== Proteins of whole Trichoplax sp. H2 placozoans and their intracellular bacterial symbionts (rows 1–223 of 2453) ==

Placozoans are millimetre-sized marine animals with only a few cell types, and they are among the simplest animals known. The haplotype H2 of Trichoplax carries two intracellular bacteria: Candidatus Grellia incantans, a member of the Midichloriaceae (Rickettsiales) that lives in the rough endoplasmic reticulum of the internal fibre cells, and Candidatus Ruthmannia eludens, a margulisbacterium that lives in the digestive ventral epithelial cells. Laboratory-cultured animals fed on the alga Isochrysis galbana were pooled and lysed whole, so host and symbiont proteins were measured together.

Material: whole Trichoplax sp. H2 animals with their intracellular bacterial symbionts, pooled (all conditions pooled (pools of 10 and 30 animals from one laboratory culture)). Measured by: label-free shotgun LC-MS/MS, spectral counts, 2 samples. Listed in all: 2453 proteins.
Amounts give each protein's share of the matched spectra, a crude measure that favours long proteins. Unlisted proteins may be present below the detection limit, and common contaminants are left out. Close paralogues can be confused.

- actin – Actin [Q7YTV5] [17000 ppm]
- TRIADDRAFT_63686 – Tubulin beta chain [B3RQ31] [16000 ppm]
- TRIADDRAFT_36517 – Aminopeptidase [B3S7T8] [10000 ppm]
- TRIADDRAFT_63163 – Sodium/potassium-transporting ATPase subunit alpha [B3RIH3] [9300 ppm]
- TRIADDRAFT_63625 – Endoplasmic reticulum chaperone BIP [B3RNC0] [9200 ppm]
- TRIADDRAFT_54910 – Tubulin alpha chain [B3RTC1] [8800 ppm]
- TRIADDRAFT_54421 – HP domain-containing protein [B3RRZ6] [8800 ppm]
- TRIADDRAFT_51044 – Clathrin heavy chain [B3SAN9] [7900 ppm]
- TRIADDRAFT_37642 – Metallo-beta-lactamase domain-containing protein [B3RTI2] [7200 ppm]
- TRIADDRAFT_63748 – MAGUK p55 subfamily member 2 [B3RRY4] [6900 ppm]
- TRIADDRAFT_54071 – Heat shock protein 60 [B3RR11] [6700 ppm]
- ef1a – Elongation factor 1-alpha [Q7YTV4] [6500 ppm]
- TRIADDRAFT_37398 – Tr-type G domain-containing protein [B3RSP1] [6500 ppm]
- TRIADDRAFT_52862 – Protein disulfide-isomerase [B3RMN2] [6500 ppm]
- TRIADDRAFT_63470 – Retinol dehydrogenase 8 [B3RJC7] [6400 ppm]
- TRIADDRAFT_63716 – Hcy-binding domain-containing protein [B3RR62] [6300 ppm]
- TRIADDRAFT_63713 – ATP synthase subunit alpha [B3RR48] [6200 ppm]
- TRIADDRAFT_63278 – Adenosylhomocysteinase [B3RVD8] [5700 ppm]
- TRIADDRAFT_64188 – MAM domain-containing protein [B3S5U0] [5600 ppm]
- TRIADDRAFT_28673 – Prostaglandin reductase 1 [B3S436] [5300 ppm]
- TRIADDRAFT_57068 – Hsp90 [B3S0J1] [5000 ppm]
- TRIADDRAFT_64116 – FAD dependent oxidoreductase domain-containing protein [B3S2T6] [5000 ppm]
- TRIADDRAFT_37449 – D-3-phosphoglycerate dehydrogenase [B3RTC6] [4900 ppm]
- TRIADDRAFT_38294 – Heat shock cognate protein 70 [B3S8M5] [4900 ppm]
- TRIADDRAFT_38271 – Fructose-bisphosphate aldolase [B3S803] [4900 ppm]
- TRIADDRAFT_59818 – SH3 domain-containing protein [B3S6I6] [4700 ppm]
- TRIADDRAFT_23529 – Histone H4 [B3RUM8] [4500 ppm]
- TRIADDRAFT_50246 – H(+)-transporting two-sector ATPase [B3RW75] [4300 ppm]
- TRIADDRAFT_37105 – Calmodulin [B3RJX8] [4200 ppm]
- TRIADDRAFT_63361 – 14-3-3 domain-containing protein [B3S468] [4200 ppm]
- TRIADDRAFT_27729 – Histone H2B [B3S2I2] [4100 ppm]
- TRIADDRAFT_64334 – glutamate carboxypeptidase II [B3SAI0] [3700 ppm]
- TRIADDRAFT_31093 – Lethal giant larvae homologue 2 domain-containing protein [B3S8G3] [3600 ppm]
- TRIADDRAFT_28963 – Calcium-transporting ATPase [B3S4L8] [3500 ppm]
- TRIADDRAFT_37880 – Enolase [B3RZY5] [3400 ppm]
- TRIADDRAFT_64020 – Glyceraldehyde-3-phosphate dehydrogenase [B3RZS0] [3400 ppm]
- TRIADDRAFT_63720 – Lipoxygenase domain-containing protein [B3RR87] [3400 ppm]
- TRIADDRAFT_64418 – Ubiquitin-like domain-containing protein [B3SDJ1] [3400 ppm]
- TRIADDRAFT_37496 – 10-formyltetrahydrofolate dehydrogenase [B3RUH8] [3300 ppm]
- TRIADDRAFT_63531 – Aminopeptidase [B3RHX6] [3300 ppm]
- TRIADDRAFT_53932 – glycine hydroxymethyltransferase [B3RMF1] [3100 ppm]
- TRIADDRAFT_63434 – Catalase [B3SC13] [3100 ppm]
- TrispH2_000924 – Disks large-like protein 1 [A0ACD6BAH5] [3100 ppm]
- TRIADDRAFT_38158 – Voltage-dependent anion-selective channel protein 2 [B3S657] [3100 ppm]
- TRIADDRAFT_36034 – Solute carrier family 25 member 43 [B3RW99] [3000 ppm]
- TRIADDRAFT_63360 – 60S acidic ribosomal protein P0 [B3S429] [3000 ppm]
- TRIADDRAFT_63128 – Peptidase S1 domain-containing protein [B3S5K1] [2900 ppm]
- TRIADDRAFT_37628 – Uncharacterized protein [B3RW70] [2900 ppm]
- TRIADDRAFT_37809 – Transketolase [B3S0U4] [2800 ppm]
- TRIADDRAFT_64388 – Histidine kinase/HSP90-like ATPase domain-containing protein [B3SC78] [2800 ppm]
- TRIADDRAFT_37485 – Electron transfer flavoprotein subunit beta [B3RU85] [2700 ppm]
- TRIADDRAFT_36460 – Small ribosomal subunit protein eS1 [B3S6Y0] [2700 ppm]
- TRIADDRAFT_64372 – Uncharacterized protein [B3SBY2] [2700 ppm]
- TRIADDRAFT_38460 – Transaldolase [B3SBL6] [2700 ppm]
- TRIADDRAFT_64329 – Dolichyl-diphosphooligosaccharide--protein glycosyltransferase subunit 2 [B3SAA0] [2700 ppm]
- TRIADDRAFT_53828 – H15 domain-containing protein [B3RQA0] [2700 ppm]
- TRIADDRAFT_63359 – Calreticulin [B3S3X6] [2700 ppm]
- TRIADDRAFT_59479 – Fimbrin [B3S5U5] [2700 ppm]
- TRIADDRAFT_49888 – Thioredoxin domain-containing protein [B3RP43] [2600 ppm]
- TRIADDRAFT_63251 – Protein disulfide-isomerase [B3RSE4] [2600 ppm]
- TRIADDRAFT_64160 – Major vault protein [B3S4E2] [2600 ppm]
- TRIADDRAFT_37492 – Angiotensin-converting enzyme [B3RUA8] [2500 ppm]
- TRIADDRAFT_49993 – long-chain-fatty-acid--CoA ligase [B3RRR3] [2500 ppm]
- TRIADDRAFT_32492 – Vacuolar proton pump subunit B [B3SAY3] [2500 ppm]
- TRIADDRAFT_25783 – T-complex protein 1 subunit theta [B3RYD2] [2500 ppm]
- TRIADDRAFT_37197 – 40S ribosomal protein S5 [B3RP38] [2400 ppm]
- TRIADDRAFT_58897 – vesicle-fusing ATPase [B3S3Z3] [2400 ppm]
- TRIADDRAFT_37388 – Aldehyde dehydrogenase domain-containing protein [B3RSM9] [2400 ppm]
- TRIADDRAFT_64181 – S-adenosylmethionine synthase [B3S5D6] [2400 ppm]
- TRIADDRAFT_19795 – FERM domain-containing protein [B3RHY4] [2400 ppm]
- TRIADDRAFT_64165 – Cytosolic fatty-acid binding proteins domain-containing protein [B3S4H2] [2400 ppm]
- TRIADDRAFT_61824 – T-complex protein 1 subunit beta [B3SC24] [2400 ppm]
- TRIADDRAFT_50033 – T-complex protein 1 subunit gamma [B3RS97] [2400 ppm]
- TRIADDRAFT_38207 – 30S ribosomal protein S3, chloroplastic [B3S7B3] [2400 ppm]
- TRIADDRAFT_50939 – Phosphotransferase [B3S8Y6] [2300 ppm]
- TRIADDRAFT_62084 – Calponin-homology (CH) domain-containing protein [B3SCS9] [2300 ppm]
- TRIADDRAFT_35221 – Isocitrate dehydrogenase [B3RKG9] [2300 ppm]
- TRIADDRAFT_59382 – SCP2 domain-containing protein [B3S4X5] [2300 ppm]
- TRIADDRAFT_35865 – Peptidyl-prolyl cis-trans isomerase [B3RVS0] [2300 ppm]
- TRIADDRAFT_53440 – K Homology domain-containing protein [B3RP85] [2300 ppm]
- TRIADDRAFT_37252 – T-complex protein 1 subunit epsilon [B3RQ14] [2300 ppm]
- TRIADDRAFT_57086 – ADF-H domain-containing protein [B3S0K8] [2300 ppm]
- TRIADDRAFT_21614 – Band 7 domain-containing protein [B3RP39] [2300 ppm]
- TRIADDRAFT_63717 – Hcy-binding domain-containing protein [B3RR63] [2300 ppm]
- TRIADDRAFT_21132 – Uncharacterized protein [B3RNY6] [2300 ppm]
- TRIADDRAFT_63312 – Large ribosomal subunit protein uL4 C-terminal domain-containing protein [B3RZ62] [2200 ppm]
- TRIADDRAFT_63582 – Calpain-3 [B3RJS5] [2200 ppm]
- TRIADDRAFT_64069 – FERM domain-containing protein [B3S275] [2200 ppm]
- TRIADDRAFT_63784 – V-type proton ATPase subunit E [B3RT30] [2200 ppm]
- TRIADDRAFT_22803 – Aminopeptidase [B3RRX5] [2200 ppm]
- TRIADDRAFT_63987 – Malate dehydrogenase [B3S0L5] [2200 ppm]
- TRIADDRAFT_20207 – Probable glycerol kinase [B3RIG4] [2200 ppm]
- TRIADDRAFT_63350 – T-complex protein 1 subunit alpha [B3S2A0] [2200 ppm]
- TRIADDRAFT_50549 – Adenosine kinase [B3S1W1] [2200 ppm]
- TRIADDRAFT_38421 – T-complex protein 1 subunit zeta [B3SAN6] [2100 ppm]
- TRIADDRAFT_37811 – Alpha-actinin [B3S0V2] [2100 ppm]
- TRIADDRAFT_37621 – Small ribosomal subunit protein RACK1 [B3RW27] [2100 ppm]
- TRIADDRAFT_63110 – Uncharacterized protein [B3RW74] [2100 ppm]
- TRIADDRAFT_56383 – Dolichyl-diphosphooligosaccharide--protein glycosyltransferase subunit 1 [B3RXZ4] [2100 ppm]
- TRIADDRAFT_63428 – Uncharacterized protein [B3SAR2] [2100 ppm]
- TRIADDRAFT_63461 – Uncharacterized protein [B3RIV0] [2100 ppm]
- TRIADDRAFT_36312 – cystathionine gamma-lyase [B3S3W7] [2100 ppm]
- TRIADDRAFT_49917 – Small ribosomal subunit protein uS2 [B3RPX6] [2100 ppm]
- TRIADDRAFT_55336 – Succinate--CoA ligase [B3RUL6] [2000 ppm]
- TRIADDRAFT_63487 – Band 7 domain-containing protein [B3RKW0] [2000 ppm]
- TRIADDRAFT_56199 – Luciferin 4-monooxygenase [B3RXG4] [2000 ppm]
- TRIADDRAFT_54073 – Citrate synthase [B3RR13] [2000 ppm]
- TRIADDRAFT_28679 – Band 7 domain-containing protein [B3S497] [2000 ppm]
- TRIADDRAFT_63418 – T-complex protein 1 subunit delta [B3SAB2] [2000 ppm]
- TRIADDRAFT_36922 – Peptidase A1 domain-containing protein [B3RK44] [2000 ppm]
- TRIADDRAFT_63383 – 14-3-3 protein epsilon [B3S6H3] [2000 ppm]
- TRIADDRAFT_49844 – GTP-binding protein o-rab1 [B3RKM7] [1900 ppm]
- TRIADDRAFT_37190 – 60S ribosomal protein L7a [B3RP05] [1900 ppm]
- TRIADDRAFT_51102 – T-complex protein 1 subunit eta [B3SBX6] [1900 ppm]
- TRIADDRAFT_37180 – Large ribosomal subunit protein uL18 [B3RNF8] [1900 ppm]
- TRIADDRAFT_64010 – G protein beta 1 subunit [B3RZG6] [1900 ppm]
- TRIADDRAFT_53667 – Galactokinase [B3RPU6] [1900 ppm]
- TRIADDRAFT_36962 – methylmalonate-semialdehyde dehydrogenase (CoA acylating) [B3RL88] [1900 ppm]
- TRIADDRAFT_51630 – Myb-like domain-containing protein [B3RK55] [1900 ppm]
- TRIADDRAFT_60038 – Uncharacterized protein [B3S747] [1900 ppm]
- TRIADDRAFT_64367 – Xaa-Pro aminopeptidase 1 [B3SBN7] [1900 ppm]
- TRIADDRAFT_37607 – 15-hydroxyprostaglandin dehydrogenase [B3RVY5] [1900 ppm]
- TRIADDRAFT_25768 – E1 ubiquitin-activating enzyme [B3RWM5] [1800 ppm]
- TRIADDRAFT_49990 – Staphylococcal nuclease domain-containing protein 1 [B3RRQ5] [1800 ppm]
- TRIADDRAFT_35480 – Pyruvate kinase [B3RNS0] [1800 ppm]
- TRIADDRAFT_36699 – Glutamate dehydrogenase [B3SB32] [1800 ppm]
- TRIADDRAFT_34448 – Uncharacterized protein [B3SEC6] [1800 ppm]
- TRIADDRAFT_52081 – PDZ domain-containing protein [B3RLQ2] [1800 ppm]
- TRIADDRAFT_60571 – Uncharacterized protein [B3S8K5] [1800 ppm]
- TRIADDRAFT_64164 – Lipocalin/cytosolic fatty-acid binding domain-containing protein [B3S4H0] [1700 ppm]
- TRIADDRAFT_24276 – Death domain-containing protein [B3RVS2] [1700 ppm]
- TRIADDRAFT_37276 – Large ribosomal subunit protein eL21 [B3RMF8] [1700 ppm]
- TRIADDRAFT_63238 – ADP-ribosylation factor [B3RQZ1] [1700 ppm]
- TRIADDRAFT_56887 – Caveolin [B3RWV2] [1700 ppm]
- TRIADDRAFT_63839 – glutamyl aminopeptidase [B3RUZ0] [1700 ppm]
- TRIADDRAFT_37748 – 40S ribosomal protein S4 [B3RYD1] [1700 ppm]
- TRIADDRAFT_22420 – 3-hydroxyacyl-CoA dehydrogenase type-2 [B3RSU4] [1700 ppm]
- TRIADDRAFT_55462 – ERAP1-like C-terminal domain-containing protein [B3RUY9] [1700 ppm]
- TRIADDRAFT_56111 – Non-muscle actin 6.2 [B3RX77] [1700 ppm]
- TRIADDRAFT_63207 – Elongation factor 1-gamma [B3RJK0] [1700 ppm]
- TRIADDRAFT_63649 – RNA helicase [B3RP53] [1700 ppm]
- TRIADDRAFT_63188 – ATP synthase subunit gamma [B3RI33] [1700 ppm]
- TRIADDRAFT_21771 – Argininosuccinate synthase [B3RNC9] [1700 ppm]
- TRIADDRAFT_35443 – Aconitate hydratase, mitochondrial [B3RMW1] [1700 ppm]
- TRIADDRAFT_36785 – Large ribosomal subunit protein uL30 [B3SD15] [1700 ppm]
- TRIADDRAFT_20245 – Dyp-type peroxidase [B3RLX2] [1600 ppm]
- TRIADDRAFT_36348 – 40S ribosomal protein S14 [B3S4M7] [1600 ppm]
- TRIADDRAFT_37979 – 4-coumarate--CoA ligase [B3S1W0] [1600 ppm]
- TRIADDRAFT_57237 – AP complex subunit beta [B3RYW3] [1600 ppm]
- TRIADDRAFT_28416 – Cytosol aminopeptidase domain-containing protein [B3S3I1] [1600 ppm]
- TRIADDRAFT_20166 – Aminopeptidase [B3RHX4] [1600 ppm]
- TRIADDRAFT_64417 – Ribosomal protein L19 [B3SDH9] [1600 ppm]
- TRIADDRAFT_51860 – Tropomyosin [B3RL32] [1600 ppm]
- TRIADDRAFT_57870 – Lipase domain-containing protein [B3S1S7] [1600 ppm]
- TRIADDRAFT_63801 – Peroxisomal bifunctional enzyme [B3RQJ3] [1500 ppm]
- TRIADDRAFT_60383 – Tropomyosin [B3S827] [1500 ppm]
- TRIADDRAFT_25103 – P-type domain-containing protein [B3RWC4] [1500 ppm]
- TRIADDRAFT_63287 – Cytoplasmic aconitate hydratase [B3RTH5] [1500 ppm]
- TRIADDRAFT_53663 – Peptidase M16 N-terminal domain-containing protein [B3RPU3] [1500 ppm]
- TRIADDRAFT_27257 – Eukaryotic translation initiation factor 5A [B3RZU6] [1500 ppm]
- TRIADDRAFT_63375 – Non-muscle actin 6.2 [B3S5E4] [1500 ppm]
- TRIADDRAFT_21629 – Large ribosomal subunit protein uL14 [B3RPL6] [1500 ppm]
- TRIADDRAFT_22309 – Tubulin beta chain [B3RS67] [1500 ppm]
- TRIADDRAFT_61629 – Protein lin-7 homolog B [B3SBI5] [1500 ppm]
- TRIADDRAFT_58079 – enoyl-CoA hydratase [B3S2M5] [1500 ppm]
- TRIADDRAFT_63703 – 60S ribosomal protein L3 [B3RMI6] [1500 ppm]
- TRIADDRAFT_19420 – AP-2 complex subunit alpha [B3RL03] [1500 ppm]
- TRIADDRAFT_56212 – Importin subunit alpha [B3RXH6] [1500 ppm]
- TRIADDRAFT_27786 – Polyadenylate-binding protein [B3S125] [1500 ppm]
- TRIADDRAFT_34310 – Heat shock protein 90 [B3SE50] [1500 ppm]
- TRIADDRAFT_49711 – Peroxiredoxin-5 [B3RLY4] [1500 ppm]
- TRIADDRAFT_63741 – ATP synthase subunit b [B3RRP7] [1500 ppm]
- TRIADDRAFT_50649 – GTP-binding nuclear protein [B3S4L7] [1500 ppm]
- TRIADDRAFT_64258 – Guanine nucleotide-binding protein subunit alpha [B3S7R3] [1400 ppm]
- TRIADDRAFT_35913 – Phosphatase PP2A regulatory subunit A/Splicing factor 3B subunit 1-like HEAT repeat domain-containing protein [B3RW79] [1400 ppm]
- TRIADDRAFT_38351 – Superoxide dismutase [B3S9R7] [1400 ppm]
- TRIADDRAFT_64238 – AB hydrolase-1 domain-containing protein [B3S705] [1400 ppm]
- TRIADDRAFT_32098 – 40S ribosomal protein S8 [B3SA16] [1400 ppm]
- TRIADDRAFT_30702 – glutathione transferase [B3S7H9] [1400 ppm]
- TRIADDRAFT_52962 – Large ribosomal subunit protein uL15/eL18 domain-containing protein [B3RMX6] [1400 ppm]
- TRIADDRAFT_35180 – Profilin [B3RIX1] [1400 ppm]
- TRIADDRAFT_63860 – Dipeptidase [B3RVF6] [1400 ppm]
- TRIADDRAFT_37376 – Receptor expression-enhancing protein [B3RSD9] [1400 ppm]
- TRIADDRAFT_37279 – cAMP-dependent protein kinase regulatory subunit [B3RMG4] [1400 ppm]
- TRIADDRAFT_23659 – RRM domain-containing protein [B3RTL0] [1400 ppm]
- TRIADDRAFT_63547 – Mitochondrial-processing peptidase subunit beta [B3RIC4] [1400 ppm]
- TRIADDRAFT_24875 – Histone H3 [B3RWE2] [1400 ppm]
- TRIADDRAFT_56157 – Uncharacterized protein [B3RXC1] [1400 ppm]
- TRIADDRAFT_63598 – Rho GDP-dissociation inhibitor 3 [B3RMN3] [1400 ppm]
- TRIADDRAFT_59475 – MAM domain-containing protein [B3S5U1] [1400 ppm]
- TRIADDRAFT_59244 – Gamma-glutamyltransferase [B3S594] [1400 ppm]
- TRIADDRAFT_25177 – FERM domain-containing protein [B3RY21] [1300 ppm]
- TRIADDRAFT_37905 – Dolichyl-diphosphooligosaccharide--protein glycosyltransferase 48 kDa subunit [B3S0A3] [1300 ppm]
- TRIADDRAFT_20369 – Uncharacterized protein [B3RIM6] [1300 ppm]
- TRIADDRAFT_22012 – Alkaline phosphatase [B3RR73] [1300 ppm]
- TRIADDRAFT_64399 – K Homology domain-containing protein [B3SCJ7] [1300 ppm]
- TRIADDRAFT_35517 – Small ribosomal subunit protein uS4 [B3RPS2] [1300 ppm]
- TRIADDRAFT_64023 – CSD domain-containing protein [B3RZU4] [1300 ppm]
- TRIADDRAFT_63937 – Oligomycin sensitivity conferral protein [B3RXR9] [1300 ppm]
- TRIADDRAFT_63074 – Large ribosomal subunit protein uL11 [B3RKQ0] [1300 ppm]
- TRIADDRAFT_62513 – Uncharacterized protein [B3SE08] [1300 ppm]
- TRIADDRAFT_20764 – Myosin motor domain-containing protein [B3RQ46] [1300 ppm]
- TRIADDRAFT_63295 – Phosphoglycerate kinase [B3RX85] [1300 ppm]
- TRIADDRAFT_37427 – Uncharacterized protein [B3RT97] [1300 ppm]
- TRIADDRAFT_64428 – Expressed protein [B3SEM6] [1300 ppm]
- TRIADDRAFT_51100 – U5 small nuclear ribonucleoprotein 200 kDa helicase [B3SBW2] [1300 ppm]
- TRIADDRAFT_56433 – Uncharacterized protein [B3RY44] [1300 ppm]
- TRIADDRAFT_63669 – V-type proton ATPase subunit a [B3RPL7] [1300 ppm]
- TRIADDRAFT_59408 – Hyaluronan/mRNA-binding protein domain-containing protein [B3S4Z8] [1200 ppm]
- TRIADDRAFT_63100 – Large ribosomal subunit protein uL1 [B3RRK5] [1200 ppm]
- TRIADDRAFT_37142 – Large ribosomal subunit protein eL6 [B3RMU2] [1200 ppm]
- TRIADDRAFT_64295 – AB hydrolase-1 domain-containing protein [B3S950] [1200 ppm]
- TRIADDRAFT_37572 – Large ribosomal subunit protein eL14 [B3RVP0] [1200 ppm]
- TRIADDRAFT_30079 – Ras-related protein Rab-2A [B3S6V0] [1200 ppm]
- TRIADDRAFT_49508 – Nucleoside diphosphate kinase [B3S5J6] [1200 ppm]
- TRIADDRAFT_35766 – Aminopeptidase [B3RU54] [1200 ppm]
- TRIADDRAFT_52838 – Glycosyl hydrolase family 13 catalytic domain-containing protein [B3RKN9] [1200 ppm]
- TRIADDRAFT_51339 – RNA helicase [B3RIJ4] [1200 ppm]
- TRIADDRAFT_55892 – S-(hydroxymethyl)glutathione dehydrogenase [B3RW57] [1200 ppm]
- TRIADDRAFT_64030 – Uncharacterized protein [B3S004] [1200 ppm]
- TRIADDRAFT_55983 – CUB domain-containing protein [B3RTN0] [1200 ppm]
- TRIADDRAFT_38307 – Glycerol-3-phosphate dehydrogenase [B3S8R2] [1200 ppm]
- TRIADDRAFT_51134 – non-specific serine/threonine protein kinase [B3SCA2] [1200 ppm]

Host proteins fill the top of the list, led by cytoskeletal actin and tubulins, the sodium/potassium ATPase, the ER chaperones BiP and protein disulfide-isomerase, and heat shock proteins. Host proteins are named after their homologues in the closely related Trichoplax adhaerens H1 reference proteome, so many carry only generic domain names. Values are normalized spectral abundance factors calculated per species, so they are percentages of that organism's detected protein, not absolute amounts. The two replicates are technical repeat measurements of a single pooled sample of 30 animals.